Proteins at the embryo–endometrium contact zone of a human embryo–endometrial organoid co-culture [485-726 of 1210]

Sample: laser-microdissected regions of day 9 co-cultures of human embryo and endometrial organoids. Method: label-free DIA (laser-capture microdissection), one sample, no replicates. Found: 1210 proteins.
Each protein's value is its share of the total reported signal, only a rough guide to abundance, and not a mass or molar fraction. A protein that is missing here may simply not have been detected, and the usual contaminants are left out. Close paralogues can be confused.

| gene name | protein id | protein | abundance (%) |
| --- | --- | --- | --- |
| PSMD2 | Q13200 | 26S proteasome non-ATPase regulatory subunit 2 | 0.041 |
| C4BPA | P04003 | C4b-binding protein alpha chain | 0.041 |
| AP2M1 | Q96CW1 | AP-2 complex subunit mu | 0.041 |
| THRAP3 | Q9Y2W1 | Thyroid hormone receptor-associated protein 3 | 0.04 |
| SEPTIN7 | Q16181 | Septin-7 | 0.04 |
| SEC11A | P67812 | Signal peptidase complex catalytic subunit SEC11A | 0.04 |
| LAMB3 | Q13751 | Laminin subunit beta-3 | 0.04 |
| CRYZ | Q08257 | Quinone oxidoreductase | 0.04 |
| SLC16A3 | O15427 | Monocarboxylate transporter 4 | 0.04 |
| SEC22B | O75396 | Vesicle-trafficking protein SEC22b | 0.04 |
| RPL32 | P62910 | Large ribosomal subunit protein eL32 | 0.04 |
| GSS | P48637 | Glutathione synthetase | 0.04 |
| LAMC2 | Q13753 | Laminin subunit gamma-2 | 0.04 |
| SYNCRIP | O60506 | Heterogeneous nuclear ribonucleoprotein Q | 0.04 |
| PICALM | Q13492 | Phosphatidylinositol-binding clathrin assembly protein | 0.04 |
| EIF1AY/EIF1AX | O14602 | Eukaryotic translation initiation factor 1A, Y-chromosomal | 0.04 |
| RCC2 | Q9P258 | Protein RCC2 | 0.04 |
| CYB5B | O43169 | Cytochrome b5 type B | 0.04 |
| AP1B1 | Q10567 | AP-1 complex subunit beta-1 | 0.039 |
| ATP6V1B2 | P21281 | V-type proton ATPase subunit B, brain isoform | 0.039 |
| DLST | P36957 | Dihydrolipoyllysine-residue succinyltransferase component of 2-oxoglutarate dehydrogenase complex, mitochondrial | 0.039 |
| HNRNPUL2 | Q1KMD3 | Heterogeneous nuclear ribonucleoprotein U-like protein 2 | 0.039 |
| NANS | Q9NR45 | N-acetylneuraminate-9-phosphate synthase | 0.039 |
| ZC3H11A | O75152 | Zinc finger CCCH domain-containing protein 11A | 0.039 |
| NLRP7 | Q8WX94 | NACHT, LRR and PYD domains-containing protein 7 | 0.039 |
| GCN1 | Q92616 | Stalled ribosome sensor GCN1 | 0.039 |
| CAND1 | Q86VP6 | Cullin-associated NEDD8-dissociated protein 1 | 0.039 |
| CPOX | P36551 | Oxygen-dependent coproporphyrinogen-III oxidase, mitochondrial | 0.038 |
| MYH10 | P35580 | Myosin-10 | 0.038 |
| EIF4H | Q15056 | Eukaryotic translation initiation factor 4H | 0.038 |
| PDCD10 | Q9BUL8 | Programmed cell death protein 10 | 0.038 |
| CS | O75390 | Citrate synthase, mitochondrial | 0.038 |
| RBM14 | Q96PK6 | RNA-binding protein 14 | 0.038 |
| SUMO1P1/SUMO1 | G2XKQ0 | Small ubiquitin-related modifier 5 | 0.038 |
| IPO7 | O95373 | Importin-7 | 0.038 |
| ATIC | P31939 | Bifunctional purine biosynthesis protein ATIC | 0.038 |
| IMPDH2 | P12268 | Inosine-5'-monophosphate dehydrogenase 2 | 0.038 |
| LYPLA1 | O75608 | Acyl-protein thioesterase 1 | 0.038 |
| HDGF | P51858 | Hepatoma-derived growth factor | 0.038 |
| NONO | Q15233 | Non-POU domain-containing octamer-binding protein | 0.038 |
| PSMC3 | P17980 | 26S proteasome regulatory subunit 6A | 0.037 |
| RAC1 | P63000 | Ras-related C3 botulinum toxin substrate 1 | 0.037 |
| LAMA3 | Q16787 | Laminin subunit alpha-3 | 0.037 |
| SNRNP70 | P08621 | U1 small nuclear ribonucleoprotein 70 kDa | 0.037 |
| FABP5 | Q01469 | Fatty acid-binding protein 5 | 0.037 |
| EIF3L | Q9Y262 | Eukaryotic translation initiation factor 3 subunit L | 0.037 |
| FN1 | P02751 | Fibronectin | 0.037 |
| AHSA1 | O95433 | Activator of 90 kDa heat shock protein ATPase homolog 1 | 0.037 |
| SEC61A1 | P61619 | Protein transport protein Sec61 subunit alpha isoform 1 | 0.037 |
| AGR3 | Q8TD06 | Anterior gradient protein 3 | 0.037 |
| PTGES3 | Q15185 | Prostaglandin E synthase 3 | 0.037 |
| SRRM2 | Q9UQ35 | Serine/arginine repetitive matrix protein 2 | 0.037 |
| BCAT1 | P54687 | Branched-chain-amino-acid aminotransferase, cytosolic | 0.037 |
| ACAT2 | Q9BWD1 | Acetyl-CoA acetyltransferase, cytosolic | 0.037 |
| EHD1 | Q9H4M9 | EH domain-containing protein 1 | 0.037 |
| UGDH | O60701 | UDP-glucose 6-dehydrogenase | 0.036 |
| GSPT1 | P15170 | Eukaryotic peptide chain release factor GTP-binding subunit ERF3A | 0.036 |
| CORO1C | Q9ULV4 | Coronin-1C | 0.036 |
| ISYNA1 | Q9NPH2 | Inositol-3-phosphate synthase 1 | 0.036 |
| LRPAP1 | P30533 | Alpha-2-macroglobulin receptor-associated protein | 0.036 |
| BUB3 | O43684 | Mitotic checkpoint protein BUB3 | 0.036 |
| PSMD6 | Q15008 | 26S proteasome non-ATPase regulatory subunit 6 | 0.036 |
| QSOX1 | O00391 | Sulfhydryl oxidase 1 | 0.035 |
| CNN2 | Q99439 | Calponin-2 | 0.035 |
| CDH1 | P12830 | Cadherin-1 | 0.035 |
| RAB18 | Q9NP72 | Ras-related protein Rab-18 | 0.035 |
| S100A9 | P06702 | Protein S100-A9 | 0.035 |
| SSR4 | P51571 | Translocon-associated protein subunit delta | 0.035 |
| MAP4 | P27816 | Microtubule-associated protein 4 | 0.035 |
| PRKCSH | P14314 | Glucosidase 2 subunit beta | 0.035 |
| CLIC4 | Q9Y696 | Chloride intracellular channel protein 4 | 0.035 |
| PKP3 | Q9Y446 | Plakophilin-3 | 0.035 |
| CFH | P08603 | Complement factor H | 0.035 |
| GART | P22102 | Trifunctional purine biosynthetic protein adenosine-3 | 0.034 |
| EMD | P50402 | Emerin | 0.034 |
| RAD23B | P54727 | UV excision repair protein RAD23 homolog B | 0.034 |
| SERPINH1 | P50454 | Serpin H1 | 0.034 |
| RAP1B/RAP1A | P61224 | Ras-related protein Rap-1b | 0.034 |
| VPS26A | O75436 | Vacuolar protein sorting-associated protein 26A | 0.034 |
| HK1 | P19367 | Hexokinase-1 | 0.034 |
| HARS1 | P12081 | Histidine--tRNA ligase, cytoplasmic | 0.034 |
| NAMPT | P43490 | Nicotinamide phosphoribosyltransferase | 0.034 |
| YARS1 | P54577 | Tyrosine--tRNA ligase, cytoplasmic | 0.034 |
| TFRC | P02786 | Transferrin receptor protein 1 | 0.034 |
| AP1G1 | O43747 | AP-1 complex subunit gamma-1 | 0.034 |
| RDX | P35241 | Radixin | 0.033 |
| TARDBP | Q13148 | TAR DNA-binding protein 43 | 0.033 |
| VARS1 | P26640 | Valine--tRNA ligase | 0.033 |
| PSMD1 | Q99460 | 26S proteasome non-ATPase regulatory subunit 1 | 0.033 |
| FXR1 | P51114 | RNA-binding protein FXR1 | 0.033 |
| GET3 | O43681 | ATPase GET3 | 0.033 |
| RBBP4 | Q09028 | Histone-binding protein RBBP4 | 0.033 |
| UBE2L3 | P68036 | Ubiquitin-conjugating enzyme E2 L3 | 0.033 |
| API5 | Q9BZZ5 | Apoptosis inhibitor 5 | 0.033 |
| CTBP2 | P56545 | C-terminal-binding protein 2 | 0.033 |
| GARS1 | P41250 | Glycine--tRNA ligase | 0.033 |
| DNAJB1 | P25685 | DnaJ homolog subfamily B member 1 | 0.033 |
| MBOAT7 | Q96N66 | Membrane-bound acylglycerophosphatidylinositol O-acyltransferase MBOAT7 | 0.032 |
| ARF5 | P84085 | ADP-ribosylation factor 5 | 0.032 |
| GSTM3 | P21266 | Glutathione S-transferase Mu 3 | 0.032 |
| QARS1 | P47897 | Glutamine--tRNA ligase | 0.032 |
| ITGA6 | P23229 | Integrin alpha-6 | 0.032 |
| NSF | P46459 | Vesicle-fusing ATPase | 0.032 |
| COX4I1 | P13073 | Cytochrome c oxidase subunit 4 isoform 1, mitochondrial | 0.032 |
| SMS | P52788 | Spermine synthase | 0.032 |
| OLA1 | Q9NTK5 | Obg-like ATPase 1 | 0.032 |
| HADHB | P55084 | Trifunctional enzyme subunit beta, mitochondrial | 0.032 |
| RNH1 | P13489 | Ribonuclease inhibitor | 0.032 |
| PSMB5 | P28074 | Proteasome subunit beta type-5 | 0.032 |
| SARNP | P82979 | SAP domain-containing ribonucleoprotein | 0.032 |
| HDLBP | Q00341 | Vigilin | 0.032 |
| PPP1CB | P62140 | Serine/threonine-protein phosphatase PP1-beta catalytic subunit | 0.032 |
| RTCB | Q9Y3I0 | RNA-splicing ligase RtcB homolog | 0.032 |
| ERLIN2 | O94905 | Erlin-2 | 0.032 |
| LIMA1 | Q9UHB6 | LIM domain and actin-binding protein 1 | 0.032 |
| PSMC6 | P62333 | 26S proteasome regulatory subunit 10B | 0.031 |
| FUBP3 | Q96I24 | Far upstream element-binding protein 3 | 0.031 |
| ST13P4 | Q8IZP2 | Putative protein FAM10A4 | 0.031 |
| ATAD3B | Q5T9A4 | ATPase family AAA domain-containing protein 3B | 0.031 |
| RBM8A | Q9Y5S9 | RNA-binding protein 8A | 0.031 |
| ALDOC | P09972 | Fructose-bisphosphate aldolase C | 0.031 |
| SRPRA | P08240 | Signal recognition particle receptor subunit alpha | 0.031 |
| CPNE1 | Q99829 | Copine-1 | 0.031 |
| RBMX | P38159 | RNA-binding motif protein, X chromosome | 0.031 |
| DNAJB11 | Q9UBS4 | DnaJ homolog subfamily B member 11 | 0.031 |
| AGFG1 | P52594 | Arf-GAP domain and FG repeat-containing protein 1 | 0.031 |
| POF1B | Q8WVV4 | Protein POF1B | 0.031 |
| TM9SF3 | Q9HD45 | Transmembrane 9 superfamily member 3 | 0.031 |
| EIF3B | P55884 | Eukaryotic translation initiation factor 3 subunit B | 0.031 |
| CHCHD3 | Q9NX63 | MICOS complex subunit MIC19 | 0.031 |
| AP2A1 | O95782 | AP-2 complex subunit alpha-1 | 0.031 |
| U2AF2 | P26368 | Splicing factor U2AF 65 kDa subunit | 0.03 |
| PSMD3 | O43242 | 26S proteasome non-ATPase regulatory subunit 3 | 0.03 |
| NAP1L4 | Q99733 | Nucleosome assembly protein 1-like 4 | 0.03 |
| EIF3I | Q13347 | Eukaryotic translation initiation factor 3 subunit I | 0.03 |
| TRIP10 | Q15642 | Cdc42-interacting protein 4 | 0.03 |
| ESD | P10768 | S-formylglutathione hydrolase | 0.03 |
| RPL24 | P83731 | Large ribosomal subunit protein eL24 | 0.03 |
| PRRC2C | Q9Y520 | Protein PRRC2C | 0.03 |
| EIF3CL/EIF3C | B5ME19 | Eukaryotic translation initiation factor 3 subunit C-like protein | 0.03 |
| IDH2 | P48735 | Isocitrate dehydrogenase [NADP], mitochondrial | 0.03 |
| GGCT | O75223 | Gamma-glutamylcyclotransferase | 0.03 |
| MAGOH/MAGOHB | P61326 | Protein mago nashi homolog | 0.03 |
| CDC42 | P60953 | Cell division control protein 42 homolog | 0.03 |
| PRPF19 | Q9UMS4 | Pre-mRNA-processing factor 19 | 0.03 |
| CD151 | P48509 | CD151 antigen | 0.03 |
| UBE2I | P63279 | SUMO-conjugating enzyme UBC9 | 0.03 |
| CAST | P20810 | Calpastatin | 0.03 |
| ANXA6 | P08133 | Annexin A6 | 0.03 |
| PRSS8 | Q16651 | Prostasin | 0.03 |
| ATP5PD | O75947 | ATP synthase peripheral stalk subunit d, mitochondrial | 0.03 |
| ERMP1 | Q7Z2K6 | Endoplasmic reticulum metallopeptidase 1 | 0.03 |
| SFXN1 | Q9H9B4 | Sideroflexin-1 | 0.03 |
| RTRAF | Q9Y224 | RNA transcription, translation and transport factor protein | 0.03 |
| PRMT5 | O14744 | Protein arginine N-methyltransferase 5 | 0.029 |
| UBE2M | P61081 | NEDD8-conjugating enzyme Ubc12 | 0.029 |
| SH3GL1 | Q99961 | Endophilin-A2 | 0.029 |
| KIF5B | P33176 | Kinesin-1 heavy chain | 0.029 |
| SLC25A24 | Q6NUK1 | Mitochondrial adenyl nucleotide antiporter SLC25A24 | 0.029 |
| NACA | E9PAV3 | Nascent polypeptide-associated complex subunit alpha, muscle-specific form | 0.029 |
| GOT2 | P00505 | Aspartate aminotransferase, mitochondrial | 0.029 |
| SPCS2 | Q15005 | Signal peptidase complex subunit 2 | 0.029 |
| PLIN2 | Q99541 | Perilipin-2 | 0.029 |
| PGLS | O95336 | 6-phosphogluconolactonase | 0.029 |
| SPINT1 | O43278 | Kunitz-type protease inhibitor 1 | 0.029 |
| ATP5F1D | P30049 | ATP synthase F(1) complex subunit delta, mitochondrial | 0.029 |
| USO1 | O60763 | General vesicular transport factor p115 | 0.028 |
| GLOD4 | Q9HC38 | Glyoxalase domain-containing protein 4 | 0.028 |
| MYH14 | Q7Z406 | Myosin-14 | 0.028 |
| SRRT | Q9BXP5 | Serrate RNA effector molecule homolog | 0.028 |
| EIF4A2 | Q14240 | Eukaryotic initiation factor 4A-II | 0.028 |
| RANBP1 | P43487 | Ran-specific GTPase-activating protein | 0.028 |
| DDX5 | P17844 | Probable ATP-dependent RNA helicase DDX5 | 0.028 |
| FUBP1 | Q96AE4 | Far upstream element-binding protein 1 | 0.028 |
| PCYOX1 | Q9UHG3 | Prenylcysteine oxidase 1 | 0.028 |
| PPA2 | Q9H2U2 | Inorganic pyrophosphatase 2, mitochondrial | 0.028 |
| VPS29 | Q9UBQ0 | Vacuolar protein sorting-associated protein 29 | 0.028 |
| SRP68 | Q9UHB9 | Signal recognition particle subunit SRP68 | 0.028 |
| CLDN3 | O15551 | Claudin-3 | 0.028 |
| SEC31A | O94979 | Protein transport protein Sec31A | 0.028 |
| ITGB4 | P16144 | Integrin beta-4 | 0.028 |
| RPL36A/RPL36AL | P83881 | Large ribosomal subunit protein eL42 | 0.028 |
| MYO1C | O00159 | Unconventional myosin-Ic | 0.028 |
| NUCB1 | Q02818 | Nucleobindin-1 | 0.028 |
| KTN1 | Q86UP2 | Kinectin | 0.028 |
| CPNE3 | O75131 | Copine-3 | 0.028 |
| UQCRC1 | P31930 | Cytochrome b-c1 complex subunit 1, mitochondrial | 0.028 |
| SAFB | Q15424 | Scaffold attachment factor B1 | 0.028 |
| HEXB | P07686 | Beta-hexosaminidase subunit beta | 0.028 |
| TUBB6 | Q9BUF5 | Tubulin beta-6 chain | 0.028 |
| ATXN2L | Q8WWM7 | Ataxin-2-like protein | 0.028 |
| CD9 | P21926 | CD9 antigen | 0.027 |
| TMEM109 | Q9BVC6 | Voltage-gated monoatomic cation channel TMEM109 | 0.027 |
| ATP5F1C | P36542 | ATP synthase F(1) complex subunit gamma, mitochondrial | 0.027 |
| SNU13 | P55769 | NHP2-like protein 1 | 0.027 |
| PSMA5 | P28066 | Proteasome subunit alpha type-5 | 0.027 |
| UQCRFS1P1/UQCRFS1 | P0C7P4 | Putative cytochrome b-c1 complex subunit Rieske-like protein 1 | 0.027 |
| CHMP4B | Q9H444 | Charged multivesicular body protein 4b | 0.027 |
| EFTUD2 | Q15029 | 116 kDa U5 small nuclear ribonucleoprotein component | 0.027 |
| SAR1A | Q9NR31 | Small COPII coat GTPase SAR1A | 0.027 |
| GPX1 | P07203 | Glutathione peroxidase 1 | 0.027 |
| EIF3F | O00303 | Eukaryotic translation initiation factor 3 subunit F | 0.027 |
| STS | P08842 | Steryl-sulfatase | 0.027 |
| COLGALT1 | Q8NBJ5 | Procollagen galactosyltransferase 1 | 0.027 |
| SERPING1 | P05155 | Plasma protease C1 inhibitor | 0.027 |
| LRPPRC | P42704 | Leucine-rich PPR motif-containing protein, mitochondrial | 0.027 |
| STOML2 | Q9UJZ1 | Stomatin-like protein 2, mitochondrial | 0.027 |
| TNPO1 | Q92973 | Transportin-1 | 0.027 |
| OXSR1 | O95747 | Serine/threonine-protein kinase OSR1 | 0.027 |
| ABCF1 | Q8NE71 | ATP-binding cassette sub-family F member 1 | 0.027 |
| SUB1 | P53999 | Activated RNA polymerase II transcriptional coactivator p15 | 0.027 |
| NECTIN2 | Q92692 | Nectin-2 | 0.027 |
| ESYT1 | Q9BSJ8 | Extended synaptotagmin-1 | 0.027 |
| RALY | Q9UKM9 | RNA-binding protein Raly | 0.027 |
| PSPC1 | Q8WXF1 | Paraspeckle component 1 | 0.027 |
| SLC7A5 | Q01650 | Large neutral amino acids transporter small subunit 1 | 0.026 |
| GRB2 | P62993 | Growth factor receptor-bound protein 2 | 0.026 |
| PAIP1 | Q9H074 | Polyadenylate-binding protein-interacting protein 1 | 0.026 |
| PSMA3 | P25788 | Proteasome subunit alpha type-3 | 0.026 |
| ALCAM | Q13740 | CD166 antigen | 0.026 |
| MAGT1 | Q9H0U3 | Dolichyl-diphosphooligosaccharide--protein glycosyltransferase subunit MAGT1 | 0.026 |
| CALD1 | Q05682 | Caldesmon | 0.026 |
| FLNC | Q14315 | Filamin-C | 0.026 |
| LUC7L2 | Q9Y383 | Putative RNA-binding protein Luc7-like 2 | 0.026 |
| TM9SF2 | Q99805 | Transmembrane 9 superfamily member 2 | 0.026 |
| NASP | P49321 | Nuclear autoantigenic sperm protein | 0.026 |
| ATP5ME | P56385 | ATP synthase F(0) complex subunit e, mitochondrial | 0.026 |
| PSME1 | Q06323 | Proteasome activator complex subunit 1 | 0.026 |
| CST4 | P01036 | Cystatin-S | 0.026 |
| PLS3 | P13797 | Plastin-3 | 0.026 |
| DCXR | Q7Z4W1 | L-xylulose reductase | 0.026 |
| PARK7 | Q99497 | Parkinson disease protein 7 | 0.026 |
| PPP2R1A | P30153 | Serine/threonine-protein phosphatase 2A 65 kDa regulatory subunit A alpha isoform | 0.026 |
| STRAP | Q9Y3F4 | Serine-threonine kinase receptor-associated protein | 0.026 |
| PON1 | P27169 | Serum paraoxonase/arylesterase 1 | 0.026 |
| EIF3G | O75821 | Eukaryotic translation initiation factor 3 subunit G | 0.026 |
| NSFL1C | Q9UNZ2 | NSFL1 cofactor p47 | 0.026 |
| LARS1 | Q9P2J5 | Leucine--tRNA ligase, cytoplasmic | 0.025 |
| SF3B3 | Q15393 | Splicing factor 3B subunit 3 | 0.025 |
| COL1A2 | P08123 | Collagen alpha-2(I) chain | 0.025 |
| GMDS | O60547 | GDP-mannose 4,6 dehydratase | 0.025 |
| PAFAH1B3 | Q15102 | Platelet-activating factor acetylhydrolase IB subunit alpha1 | 0.025 |